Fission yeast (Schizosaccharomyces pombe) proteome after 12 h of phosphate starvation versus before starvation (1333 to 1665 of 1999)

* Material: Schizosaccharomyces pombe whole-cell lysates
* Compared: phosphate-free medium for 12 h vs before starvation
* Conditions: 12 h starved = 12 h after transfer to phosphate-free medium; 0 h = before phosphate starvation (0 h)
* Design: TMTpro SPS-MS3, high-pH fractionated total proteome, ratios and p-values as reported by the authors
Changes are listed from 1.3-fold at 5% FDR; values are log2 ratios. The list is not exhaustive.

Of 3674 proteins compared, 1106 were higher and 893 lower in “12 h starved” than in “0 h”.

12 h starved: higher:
gene	protein_id	name	log2_ratio
SPAC9.11	Q9UT17	Uncharacterized protein C9.11	+0.7
SPAC29B12.14c	O14035	Uncharacterized permease C29B12.14c	+0.7
arc1	P78774	Actin-related protein 2/3 complex subunit 1	+0.7
gpi12	Q9HDW9	Probable N-acetylglucosaminyl-phosphatidylinositol de-N-acetylase	+0.7
ggt2	O14194	Glutathione hydrolase proenzyme 2	+0.7
SPCC576.02	O74886	Uncharacterized protein C576.02	+0.7
pgi1	P78917	Glucose-6-phosphate isomerase	+0.7
SPBP8B7.26	O94274	Uncharacterized protein P8B7.26	+0.7
SPAC27D7.02c	O42657	GRIP and coiled-coil domain-containing protein C27D7.02c	+0.7
sry1	O59791	Serine racemase	+0.7
lsb5	P87308	Protein lsb5	+0.7
SPBC4.06	Q9USS6	Probable acid phosphatase SPBC4.06	+0.7
SPCC663.09c	Q7Z9I2	Uncharacterized oxidoreductase C663.09c	+0.7
SPCC70.03c	O74524	Probable proline dehydrogenase, mitochondrial	+0.7
obp1	O94512	Oxysterol-binding protein-like protein 1	+0.7
new13	G2TRK9	Uncharacterized protein new13	+0.7
psi1	Q09912	Protein psi1	+0.7
SPAC144.17c	Q9UTK9	Putative 6-phosphofructo-2-kinase/fructose-2,6-bisphosphatase C144.17c	+0.7
brf1	Q9P6R0	Transcription factor IIIB 60 kDa subunit	+0.7
dus4	O74553	tRNA-dihydrouridine(20a/20b) synthase [NAD(P)+]	+0.7
mic19	P87150	MICOS complex subunit mic19	+0.7
mss51	Q9UTB4	Protein mss51	+0.7
SPAC57A7.07c	P87138	Uncharacterized protein C57A7.07c	+0.7
sdh2	P21911	Succinate dehydrogenase [ubiquinone] iron-sulfur subunit, mitochondrial	+0.7
ctf1	O43040	Cleavage and termination factor 1	+0.7
SPBP23A10.17	G2TRQ4	Uncharacterized protein P23A10.17	+0.7
pps1	O94584	CDP-diacylglycerol--serine O-phosphatidyltransferase	+0.7
SPAC664.13	Q9US01	Uncharacterized protein C664.13	+0.7
msp1	P87320	Dynamin-like GTPase msp1, mitochondrial	+0.7
hac1	Q9Y7M1	2-hydroxyacyl-CoA lyase	+0.7
mip1	P87141	Target of rapamycin complex 1 subunit mip1	+0.7
SPAC26H5.07c	O13989	Uncharacterized protein C26H5.07c	+0.7
scd1	P40995	Rho guanine nucleotide exchange factor scd1	+0.7
sgm1	Q9Y7Y1	Protein sgm1	+0.7
SPBC1703.11	Q9P7W0	OPA3-like protein	+0.7
sid2	Q09898	Serine/threonine-protein kinase sid2	+0.7
SPBC2D10.04	O74798	Putative arrestin-related trafficking adapter C2D10.04	+0.7
uap1	O94617	Probable UDP-N-acetylglucosamine pyrophosphorylase	+0.7
SPBC17G9.06c	Q9UUE3	Putative lysine N-acyltransferase C17G9.06c	+0.7
SPAC12G12.12	Q09875	Uncharacterized protein C12G12.12	+0.7
gid1	O94712	GID complex subunit 1	+0.7
mmb1	O74779	Microtubule-associated protein mmb1	+0.7
vma8	O59823	V-type proton ATPase subunit D	+0.7
hob1	O74352	Protein hob1	+0.7
mdv1	Q9P7I3	Mitochondrial division protein 1	+0.7
pdp2	O94312	PWWP domain-containing protein2	+0.7
SPAC1B1.02c	O13863	Uncharacterized kinase C1B1.02c	+0.7
sep1	O43058	Forkhead protein sep1	+0.7
osh3	O13944	Oxysterol-binding protein homolog C23H4.01c	+0.7
SPAC25B8.08	Q9UTB0	Dilute domain-containing protein SPAC25B8.08	+0.7
mmm1	O74368	Maintenance of mitochondrial morphology protein 1	+0.7
dpm1	O14466	Dolichol-phosphate mannosyltransferase	+0.7
SPCC1739.04c	O74466	Uncharacterized protein C1739.04c	+0.6
fzo1	Q9USY7	Transmembrane GTPase fzo1	+0.6
gid7	Q9UT85	GID complex subunit 7	+0.6
SPBC4.02c	Q9USS8	Uncharacterized protein C4.02c	+0.6
sds22	P22194	Protein phosphatase 1 regulatory subunit SDS22	+0.6
nem1	O59718	Nuclear envelope morphology protein 1	+0.6
SPAC19A8.03	O13819	Phosphoinositide 3-phosphatase	+0.6
SPCC63.03	Q9Y7T0	Uncharacterized J domain-containing protein C63.03	+0.6
hip3	P87315	Histone transcription regulator 3 homolog	+0.6
SPAC26A3.11	Q10166	Hydrolase C26A3.11	+0.6
SPCC1183.03c	O74831	Frataxin homolog, mitochondrial	+0.6
pgk1	O60101	Phosphoglycerate kinase	+0.6
SPBC36.02c	O59699	Uncharacterized transporter C36.02c	+0.6
acp1	Q10434	F-actin-capping protein subunit alpha	+0.6
mak1	Q9P7Q7	Peroxide stress-activated histidine kinase mak1	+0.6
cyc1	P00046	Cytochrome c	+0.6
SPBC25H2.16c	P87157	Probable ADP-ribosylation factor-binding protein C25H2.16c	+0.6
SPAC1F3.03	Q10408	Uncharacterized protein C1F3.03	+0.6
acp2	Q9HGP5	F-actin-capping protein subunit beta	+0.6
SPAC22H12.03	O94437	Abhydrolase domain-containing protein C22H12.03	+0.6
SPCPB1C11.03	Q9C0U9	Uncharacterized transporter PB1C11.03	+0.6
SPBC20F10.02c	O42972	UPF0588 membrane protein C20F10.02c	+0.6
SPAC607.06c	Q9US12	Putative zinc metalloproteinase C607.06c	+0.6
sts5	O74454	Protein sts5	+0.6
ufd1	O42915	Ubiquitin fusion degradation protein 1	+0.6
pzh1	P78968	Serine/threonine-protein phosphatase PP-Z	+0.6
cox4	P79010	Cytochrome c oxidase subunit 4, mitochondrial	+0.6
mrpl27	Q5WRL1	Large ribosomal subunit protein mL41	+0.6
SPCC23B6.01c	Q9UUA1	Oxysterol-binding protein homolog C23B6.01c	+0.6
SPAC13C5.01c	Q09682	Probable proteasome subunit alpha type-3	+0.6
vps74	O14205	Vacuolar protein sorting-associated protein 74	+0.6
rad2	P39750	Flap endonuclease 1	+0.6
tim11	Q9URV6	ATP synthase subunit e, mitochondrial	+0.6
mgl1	O94305	Putative monoglyceride lipase	+0.6
SPCC1827.02c	O74975	Probable choline-phosphate cytidylyltransferase	+0.6
vma2	P31411	V-type proton ATPase subunit B	+0.6
ppm1	O94257	Leucine carboxyl methyltransferase 1	+0.6
phb1	Q9P7H3	Prohibitin-1	+0.6
pre8	O94579	Probable proteasome subunit alpha type-2	+0.6
sip5	O74775	Protein sip5	+0.6
lvs1	Q7LKZ7	Beige protein homolog 1	+0.6
SPBC3H7.13	O74388	Uncharacterized protein C3H7.13	+0.6
spt8	O60097	SAGA complex subunit Spt8	+0.6
ape1	Q9USX1	Aminopeptidase 1	+0.6
cap1	P36621	Adenylyl cyclase-associated protein	+0.6
tmp1	P36590	Thymidylate kinase	+0.6
SPBP4H10.19c	Q9P7D0	Uncharacterized protein P4H10.19c	+0.6
SPBC725.01	O94320	Aspartate aminotransferase, mitochondrial	+0.6
SPAC4H3.09	Q10217	Putative acyl carrier protein, mitochondrial	+0.6
SPAC105.02c	Q9P7I0	Ankyrin repeat-containing protein C105.02c	+0.6
SPCC320.03	O59780	Uncharacterized transcriptional regulatory protein C320.03	+0.6
vps1301	P87319	Intermembrane lipid transfer protein vps1301	+0.6
SPAC31A2.12	Q09729	Arrestin domain-containing protein C31A2.12	+0.6
mia40	P87059	Mitochondrial intermembrane space import and assembly protein 40	+0.6
sat1	O60183	Protein sat1	+0.6
SPAC3A11.11c	O14125	Uncharacterized oxidoreductase C3A11.11c	+0.6
SPAC57A7.13	P87143	Uncharacterized RNA-binding protein C57A7.13	+0.6
tom7	O42999	Mitochondrial import receptor subunit tom7	+0.6
SPAC227.14	Q9UTC5	Putative uridine kinase C227.14	+0.6
oca2	O59763	Serine/threonine-protein kinase oca2	+0.6
SPBC1773.17c	O94574	Putative 2-hydroxyacid dehydrogenase C1773.17c	+0.6
SPBP8B7.05c	O94255	Carbonic anhydrase	+0.6
sec5	O94598	Exocyst complex component sec5	+0.6
SPCC4B3.06c	Q9USJ6	NAD(P)H-dependent FMN reductase C4B3.06c	+0.6
SPBC1709.03	O74728	Uncharacterized endoplasmic reticulum membrane protein C1709.03	+0.6
gyp51	Q10496	GTPase activating protein Gyp51	+0.6
siw14	Q9UUF3	Inositol diphosphatase siw14	+0.6
tlg2	Q9P6P1	t-SNARE affecting a late Golgi compartment protein 2	+0.6
SPBC1105.18c	Q9Y811	Uncharacterized peptide chain release factor-like protein C1105.18c, mitochondrial	+0.6
are2	Q9UU82	Probable sterol O-acyltransferase 2	+0.6
SPAC4A8.10	O14162	Putative lipase C4A8.10	+0.6
SPBC2A9.09	Q9Y7L1	Phosducin-like protein C2A9.09	+0.6
psc3	O13816	Cohesin subunit psc3	+0.6
SPAC3H5.08c	Q6LA54	Uncharacterized WD repeat-containing protein C3H5.08c	+0.6
SPAPB1A10.13	Q9HDX7	Uncharacterized protein PB1A10.13	+0.6
vma6	O13753	V-type proton ATPase subunit d	+0.6
eno101	P40370	Enolase 1-1	+0.6
SPAC27E2.06c	O14000	Probable methionine--tRNA ligase, mitochondrial	+0.6
SPBC1683.02	Q9P6J8	Uncharacterized deaminase C1683.02	+0.6
SPAC13G6.05c	Q09784	Uncharacterized protein C13G6.05c	+0.6
tor2	Q9Y7K2	Serine/threonine-protein kinase tor2	+0.6
crk1	Q12126	Serine/threonine-protein kinase crk1	+0.6
gyp3	P87234	GTPase-activating protein gyp3	+0.6
SPCC4G3.12c	P87237	Uncharacterized RING finger protein C4G3.12c	+0.6
pfk1	O42938	ATP-dependent 6-phosphofructokinase	+0.6
vps26	Q10243	Vacuolar protein sorting-associated protein 26	+0.6
SPAC6G10.03c	O14249	Probable cardiolipin-specific deacylase 1, mitochondrial	+0.6
SPAC1486.03c	Q9UTK6	G-patch domain-containing protein C1486.03	+0.6
rip1	Q09154	Cytochrome b-c1 complex subunit Rieske, mitochondrial	+0.6
csh3	O43125	Protein csh3	+0.6
vma1	P31406	V-type proton ATPase catalytic subunit A	+0.6
cpy1	O13849	Carboxypeptidase Y	+0.6
rhb1	O94363	GTP-binding protein rhb1	+0.6
brc1	Q10337	BRCT-containing protein 1	+0.6
iba57	Q09929	Iron-sulfur cluster assembly factor IBA57, mitochondrial	+0.6
uge1	Q9Y7X5	UDP-glucose 4-epimerase uge1	+0.6
SPAC30C2.08	Q9P6K3	CUB1 family protein C30C2.08	+0.6
SPBC577.03c	Q9USR6	N-acetyltransferase 9-like protein	+0.6
SPCC63.05	Q9Y7T1	Uncharacterized protein C63.05	+0.6
oaa1	Q9P7L4	Oxaloacetate tautomerase oaa1, mitochondrial	+0.6
SPAC10F6.17c	O14189	Protein phosphatase 2C homolog C10F6.17c	+0.6
pcp1	Q92351	Spindle pole body protein pcp1	+0.6
atf1	P52890	Transcription factor atf1	+0.6
Ess1	O74797	UPF0587 protein C2D10.03c	+0.6
pam17	O94539	Presequence translocated-associated motor subunit pam17, mitochondrial	+0.6
kap111	Q09796	Importin beta-like protein kap111	+0.6
cki1	P40233	Casein kinase I homolog 1	+0.6
rga5	O74335	Rho-GTPase-activating protein 5	+0.6
vps5	Q9C0U7	Vacuolar protein sorting-associated protein vps5	+0.6
cwf20	Q9USK4	Pre-mRNA-splicing factor cwf20	+0.6
SPAC16E8.08	O13743	Uncharacterized protein C16E8.08	+0.6
csx2	Q9UUE2	Protein csx2	+0.6
cut20	O42839	Anaphase-promoting complex subunit 4	+0.6
mcs4	P87323	Response regulator mcs4	+0.6
cbp6	O43089	Cytochrome B pre-mRNA-processing protein 6	+0.6

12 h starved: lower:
gene	protein_id	protein_name	log2_ratio
snd1	Q9Y7U7	Staphylococcal nuclease domain-containing protein 1	-0.6
sdo1	O14179	Ribosome maturation protein sdo1	-0.6
aca1	Q09927	N-acetyltransferase aca1	-0.6
cct3	O74341	T-complex protein 1 subunit gamma	-0.6
tfa1	Q9P3W1	Transcription initiation factor IIE subunit alpha	-0.6
rok1	Q09775	ATP-dependent RNA helicase rok1	-0.6
rsa4	O74855	Ribosome assembly protein 4	-0.6
grx3	Q9Y7N3	Monothiol glutaredoxin-3	-0.6
SPCC645.12c	Q9Y7V1	Uncharacterized protein C645.12c	-0.6
lsm3	Q9Y7M4	LSM complex subunit lsm3	-0.6
bio2	O59778	Biotin synthase	-0.6
ggt1	Q9US04	Glutathione hydrolase proenzyme 1	-0.6
ctu2	Q9UUC7	Cytoplasmic tRNA 2-thiolation protein 2	-0.6
SPAC222.08c	Q9UTE4	Uncharacterized glutaminase C222.08c	-0.6
SPAC1A6.01c	O13855	RQC trigger complex subunit RQT4 homolog	-0.6
set5	O74467	Histone-lysine N-methyltransferase set5	-0.6
SPBC460.01c	B5BP45	Uncharacterized amino-acid permease C460.01c	-0.6
rrp4	Q09704	Exosome complex component rrp4	-0.6
leu3	O59736	2-isopropylmalate synthase	-0.6
mrpl9	Q9P6P6	Large ribosomal subunit protein uL3m	-0.5
SPAC24C9.12c	O13972	Probable serine hydroxymethyltransferase, cytosolic	-0.5
SPCC584.01c	Q09878	Probable sulfite reductase [NADPH] flavoprotein component	-0.5
SPAC4D7.04c	O14171	Dehydrodolichyl diphosphate synthase complex subunit SPAC4D7.04c	-0.5
isu1	Q9UTC6	Iron sulfur cluster assembly protein 1, mitochondrial	-0.5
rad26	P36632	DNA repair protein rad26	-0.5
rgf2	Q9UTR5	Rho1 guanine nucleotide exchange factor 2	-0.5
dph2	Q10206	2-(3-amino-3-carboxypropyl)histidine synthase subunit 2	-0.5
bms1	O94653	Ribosome biogenesis protein bms1	-0.5
ccs1	Q10357	Superoxide dismutase 1 copper chaperone	-0.5
rpc31	Q8WZJ8	DNA-directed RNA polymerase III subunit rpc31	-0.5
bit61	O74547	Target of rapamycin complex 2 subunit bit61	-0.5
SPAC22F8.04	Q9UUI8	Uncharacterized transporter C22F8.04	-0.5
cct5	Q9UTM4	T-complex protein 1 subunit epsilon	-0.5
alg5	O60061	Dolichyl-phosphate beta-glucosyltransferase	-0.5
met17	O13326	Homocysteine synthase	-0.5
srp54	P21565	Signal recognition particle subunit SRP54	-0.5
lys1	P40976	L-2-aminoadipate reductase	-0.5
SPCC4G3.13c	P87238	CUE domain-containing protein 4, mitochondrial	-0.5
SPCC1223.01	Q76PD2	E3 ubiquitin-protein ligase hel2	-0.5
sup45	P79063	Eukaryotic peptide chain release factor subunit 1	-0.5
dus1	Q9HGN6	tRNA-dihydrouridine(16/17) synthase [NAD(P)(+)]	-0.5
trp2	O13831	Tryptophan synthase	-0.5
nip1	O14164	Eukaryotic translation initiation factor 3 subunit C	-0.5
spp1	O14215	DNA primase small subunit	-0.5
hmg1	Q10283	3-hydroxy-3-methylglutaryl-coenzyme A reductase	-0.5
ash2	O60070	Set1 complex component ash2	-0.5
SPCC1795.05c	O59771	Uridylate kinase	-0.5
SPAC25B8.17	Q9UTA3	Probable intramembrane protease C25B8.17	-0.5
sls1	Q9UT03	Mitochondrial translation factor sls1	-0.5
SPAC4C5.01	O14165	Uncharacterized protein C4C5.01	-0.5
SPAC1639.01c	Q7LKX0	Putative fatty acid elongase 2	-0.5
btb2	O74778	BTB/POZ domain-containing protein 2	-0.5
lys2	Q9UT74	Homoaconitase, mitochondrial	-0.5
gcn1	Q10105	eIF-2-alpha kinase activator gcn1	-0.5
met26	Q9UT19	Probable 5-methyltetrahydropteroyltriglutamate--homocysteine methyltransferase	-0.5
cct1	O94501	T-complex protein 1 subunit alpha	-0.5
ynd1	Q9USP2	Golgi apyrase	-0.5
mis4	Q09725	Sister chromatid cohesion protein mis4	-0.5
rnc1	O74919	RNA-binding protein rnc1	-0.5
dre2	O74821	Fe-S cluster assembly protein dre2	-0.5
elp3	O14023	Elongator complex protein 3	-0.5
thi1	P36598	Thiamine repressible genes regulatory protein thi1	-0.5
his1	P40373	ATP phosphoribosyltransferase	-0.5
sap62	Q9P7L8	Pre-mRNA-splicing factor sap62	-0.5
swr1	O13682	Helicase swr1	-0.5
pol1	P28040	DNA polymerase alpha catalytic subunit	-0.5
sec65	O94407	Signal recognition particle sec65 subunit	-0.5
rpb4	O74825	DNA-directed RNA polymerase II subunit rpb4	-0.5
cwf2	P87126	Pre-mRNA-splicing factor cwf2	-0.5
csl4	O59821	Exosome complex component csl4	-0.5
ymc1	Q10248	Glutamate/glycine mitochondrial carrier ymc1	-0.5
ags1	Q9USK8	Cell wall alpha-1,3-glucan synthase ags1	-0.5
ilv1	P36620	Acetolactate synthase, mitochondrial	-0.5
fep1	Q10134	Iron-sensing transcriptional repressor	-0.5
SPCC1450.03	Q9Y7N1	Uncharacterized protein C1450.03	-0.5
trm734	Q9USZ0	tRNA (34-2'-O)-methyltransferase regulator trm734	-0.5
mtr1	Q9USN8	Ribosome quality control complex subunit 2	-0.5
qrs1	Q9Y7Y8	Probable glutamine--tRNA ligase	-0.5
SPAC9.06c	Q9UT22	Methylthioribulose-1-phosphate dehydratase-like protein	-0.5
utp5	Q9HE11	U3 small nucleolar RNA-associated protein 5	-0.5
fsf1	O13793	Sideroflexin fsf1	-0.5
erb1	O74399	Ribosome biogenesis protein erb1	-0.5
SPCC777.12c	O74551	Uncharacterized protein C777.12c	-0.5
pol2	P87154	DNA polymerase epsilon catalytic subunit A	-0.5
SPBC3E7.11c	O59731	Uncharacterized J domain-containing protein C3E7.11c	-0.5
ade8	O60105	Adenylosuccinate lyase	-0.5
srp1	Q10193	Pre-mRNA-splicing factor srp1	-0.5
rpc1	O94666	DNA-directed RNA polymerase III subunit rpc1	-0.5
tef5	O74173	Elongation factor 1-beta	-0.5
gcn3	Q9USP0	Translation initiation factor eIF2B subunit alpha	-0.5
SPAC24H6.13	Q09766	Uncharacterized membrane protein C24H6.13	-0.5
prr1	O14283	Transcription factor prr1	-0.5
prp45	Q09882	Pre-mRNA-processing protein 45	-0.5
rrn7	Q9UST5	RNA polymerase I-specific transcription initiation factor rrn7	-0.5
ade4	P41390	Amidophosphoribosyltransferase	-0.5
pro3	Q9P7Y7	Pyrroline-5-carboxylate reductase	-0.5
sec67	O14085	ER protein translocation subcomplex subunit sec67	-0.5
sfc1	O14229	Transcription factor tau subunit sfc1	-0.5
mpc1	O74847	Probable mitochondrial pyruvate carrier 1	-0.5
SPBC2D10.11c	P78920	Putative nucleosome assembly protein C2D10.11C	-0.5
cbh2	O60108	CENP-B homolog protein 2	-0.5
mrc1	Q9P7T4	Mediator of replication checkpoint protein 1	-0.5
trm5	Q8TFG7	tRNA (guanine(37)-N(1))-methyltransferase	-0.5
get3	Q9P7F8	ATPase get3	-0.5
tef101	P0CT53	Elongation factor 1-alpha-A	-0.5
swc4	O14308	SWR1-complex protein 4	-0.5
pic1	Q1MTN3	Inner centromere protein pic1	-0.5
cct7	P87153	Probable T-complex protein 1 subunit eta	-0.5
swd1	O42858	Set1 complex component swd1	-0.5
tls1	Q10148	Splicing factor tls1	-0.5
SPAC139.03	Q9UTN0	Uncharacterized transcriptional regulatory protein C139.03	-0.5
rcl1	Q09870	rRNA processing protein rcl1	-0.5
rpc6	O94553	Probable DNA-directed RNA polymerase III subunit rpc6	-0.5
ero12	Q9Y7P1	ERO1-like protein 2	-0.5
srp72	O59787	Signal recognition particle subunit srp72	-0.5
cwf5	O59800	Pre-mRNA-splicing factor cwf5	-0.5
css1	O74369	Inositol phosphosphingolipids phospholipase C	-0.5
SPBC18E5.13	Q76PC7	Probable translation initiation factor, mitochondrial	-0.5
trm4b	O13935	Multisite-specific tRNA:(cytosine-C(5))-methyltransferase trm4b	-0.5
sua1	P78937	Sulfate adenylyltransferase	-0.5
rba50	O43088	RNA polymerase II-associated protein rba50	-0.5
utp13	Q9USN3	Probable U3 small nucleolar RNA-associated protein 13	-0.5
SPAP14E8.02	Q9P7G6	Transcription factor P14E8.02	-0.5
sap114	O13900	Pre-mRNA-splicing factor sap114	-0.5
rpb11	P87123	DNA-directed RNA polymerase II subunit RPB11	-0.5
SPCC1450.10c	Q9Y7N7	Cytosolic Fe-S cluster assembly factor NAR1 homolog	-0.4
dbp8	Q9HGM5	ATP-dependent RNA helicase dbp8	-0.4
pcf1	Q1MTN9	Chromatin assembly factor 1 subunit A	-0.4
met8	O14172	Siroheme biosynthesis protein met8	-0.4
trm8	Q96WV1	tRNA (guanine-N(7)-)-methyltransferase	-0.4
syo2	Q9P7W7	Armadillo repeat protein involved in nucleocytoplasmic transport Syo2	-0.4
SPAC1B1.04c	O13865	PAB-dependent poly(A)-specific ribonuclease subunit pan3-like	-0.4
cms1	O94465	Protein cms1	-0.4
ubc6	O42646	Ubiquitin-conjugating enzyme E2 6	-0.4
ssp1	P50526	Serine/threonine-protein kinase ssp1	-0.4
SPAC22H10.08	Q10301	UPF0652 protein C22H10.08	-0.4
prp43	O42945	Probable pre-mRNA-splicing factor ATP-dependent RNA helicase prp43	-0.4
sod22	O14123	Probable Na(+)/H(+) antiporter C3A11.09	-0.4
SPAC227.05	Q9UTD4	Probable prefoldin subunit 4	-0.4
ccc2	O59666	Copper-transporting ATPase ccc2	-0.4
cwf16	Q9P7C5	Splicing factor YJU2	-0.4
etd1	Q9UTR4	Septation protein etd1	-0.4
SPAC806.02c	Q9UT57	Probable cytosolic Fe-S cluster assembly factor SPAC806.02c	-0.4
SPBC582.10c	Q10332	Uncharacterized ATP-dependent helicase C582.10c	-0.4
rpc53	O74857	DNA-directed RNA polymerase III subunit rpc4	-0.4
SPAC18B11.02c	Q09709	Pseudouridylate synthase C18B11.02c	-0.4
ala1	O13914	Alanine--tRNA ligase	-0.4
swd3	O43017	Set1 complex component swd3	-0.4
ade5	Q9UUK7	Phosphoribosylglycinamide formyltransferase	-0.4
ups1	P87214	Uroporphyrinogen-III synthase	-0.4
ctf18	Q9USQ1	Chromosome transmission fidelity protein 18	-0.4
ubr1	O60152	E3 ubiquitin-protein ligase ubr1	-0.4
thrc	Q42598	Threonine synthase	-0.4
ddb1	O13807	DNA damage-binding protein 1	-0.4
SPAC24H6.02c	Q09759	Uncharacterized protein C24H6.02c	-0.4
sti1	Q9USI5	Heat shock protein sti1 homolog	-0.4
ubp7	Q9P7S5	Probable ubiquitin carboxyl-terminal hydrolase 7	-0.4
utp15	O94365	U3 small nucleolar RNA-associated protein 15	-0.4
SPBC651.07	W6JQK2	Uncharacterized protein SPBC651.07	-0.4
yvh1	O13632	Tyrosine-protein phosphatase yvh1	-0.4
his2	Q9P777	Histidinol dehydrogenase	-0.4
sap49	O14102	Spliceosome-associated protein 49	-0.4
ccr1	P36587	NADPH--cytochrome P450 reductase	-0.4
cct6	O94515	T-complex protein 1 subunit zeta	-0.4
uba4	Q09810	Adenylyltransferase and sulfurtransferase uba4	-0.4
SPAC2C4.04c	O14037	UPF0538 protein C2C4.04c	-0.4